Caenorhabditis elegans eftu-2, Tr-type G domain-containing protein

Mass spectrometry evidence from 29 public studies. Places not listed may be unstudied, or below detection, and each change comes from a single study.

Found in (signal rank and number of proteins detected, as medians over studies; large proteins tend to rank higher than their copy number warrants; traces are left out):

- young adult [no. 360 of 4900 (3 studies, 350 to 740)]
- gonad [no. 380 of 2500 (1 study)]
- embryo [no. 410 of 1900 (1 study)]
- whole animal [no. 810 of 4700 (4 studies, 800 to 930)]
- larva [no. 700 of 3300 (1 study)]
- whole body [no. 1300 of 4700 (7 studies, 280 to 1400)]
- dauer larva [no. 1100 of 3100 (1 study)]
- whole organism [no. 1200 of 4100 (6 studies, 850 to 1400)]
- L4 larva [no. 960 of 1700 (1 study)]
- adult worm [no. 1100 of 2100 (1 study)]
- whole worm [no. 940 of 1400 (1 study)]
- intestine [no. 1500 of 2200 (1 study)]

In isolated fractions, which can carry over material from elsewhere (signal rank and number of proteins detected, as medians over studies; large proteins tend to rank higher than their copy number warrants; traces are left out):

- whole animal, insoluble fraction [no. 670 of 3900 (1 study)]
- whole animal, polysomes [no. 610 of 2900 (1 study)]
- whole-animal lysate, soluble fraction [no. 830 of 4000 (1 study)]

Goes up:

- single whole adult Caenorhabditis elegans worms | adult day 10 vs adult day 5 | 1.5× (n=10)
- whole daf-2(e1370) mutant Caenorhabditis elegans larvae | L3 larvae (exiting dauer) vs dauer larvae | 2× (n=3)
- insoluble protein aggregates from Caenorhabditis elegans | day 6 vs day 0, wild type | 1.8× (n=3)
- insoluble fraction of lysate from non-synchronized hsp-17 deletion Caenorhabditis elegans heated at 37 °C | added Hsp16.2 vs no added chaperone | 2.8× (n=4)
- insoluble fraction of lysate from non-synchronized hsp-17 deletion Caenorhabditis elegans heated at 37 °C | added Sip1 vs no added chaperone | 2× (n=4)

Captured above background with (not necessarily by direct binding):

- anti-GFP pull-downs from embryo extracts of C. elegans expressing SNA-2::GFP and auxin-degron-tagged SNA-3 | SNA-2::GFP pull-down vs control beads, DMSO-treated embryos | quantified only in DMSO GFP IP (n=3)
- anti-GFP pull-downs from embryo extracts of C. elegans expressing SNA-2::GFP and auxin-degron-tagged SNA-3 | SNA-2::GFP pull-down vs control beads, 5-Ph-IAA-AM-treated embryos | quantified only in auxin GFP IP (n=3)
- anti-GFP nanobody pull-downs from embryo extracts of C. elegans expressing GFP-3xFLAG-CMTR-1 | GFP-CMTR-1 pull-down vs control beads | 130× (n=4)

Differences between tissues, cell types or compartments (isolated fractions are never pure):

- Caenorhabditis elegans | gonad vs intestine, single-worm tissue | 21× higher (n=6)
- Caenorhabditis elegans | gonad vs intestine, tissue pooled from five worms | 3.9× higher (n=4)
- Caenorhabditis elegans | gonad vs intestine | 8.2× higher (n=3)